**Brain metabolites in old versus young adult female C57BL/6NCrl mice**

Whole brains were taken from female C57BL/6NCrl mice at 24 and at 3 months of age, snap-frozen, extracted in methanol–water and profiled by targeted triple-quadrupole LC-MS/MS in negative ion mode. Animals were kept on the same chow and light cycle and dissected in the same afternoon window. The oldest mice had spent their last six months in the housing facility, whereas the young ones arrived a week before harvest.

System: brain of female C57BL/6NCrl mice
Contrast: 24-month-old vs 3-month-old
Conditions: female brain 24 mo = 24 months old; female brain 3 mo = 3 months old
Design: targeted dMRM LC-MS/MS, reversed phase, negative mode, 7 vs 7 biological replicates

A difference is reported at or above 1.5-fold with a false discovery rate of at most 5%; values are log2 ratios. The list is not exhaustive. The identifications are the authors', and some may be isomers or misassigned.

Of 117 compounds tested, 2 were higher and none lower in “female brain 24 mo” than in “female brain 3 mo”.

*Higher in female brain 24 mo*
molecule,log2_ratio,same_direction_in,q
Cystathionine,+1.4,7/7,0.02
5-Hydroxyindoleacetic acid,+0.9,7/7,0.005

Two metabolites are clearly higher in old brain: cystathionine, an intermediate of the transsulfuration route from methionine to cysteine, and 5-hydroxyindoleacetic acid, the main breakdown product of serotonin.